**Chlorocebus sabaeus Bromodomain containing 4 (BRD4)**

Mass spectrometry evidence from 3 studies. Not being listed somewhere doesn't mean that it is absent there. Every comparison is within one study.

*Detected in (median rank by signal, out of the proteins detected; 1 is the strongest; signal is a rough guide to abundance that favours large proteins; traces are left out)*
- COS-7 cells  no. 1300 of 7900 (1 study)
- Vero E6 cells  no. 2200 of 5100 (2 studies, 1100 to 3300)
- Vero E6 cells (Chlorocebus sabaeus with Severe acute respiratory syndrome coronavirus 2)  no. 2300 of 5200 (2 studies, 1400 to 3100)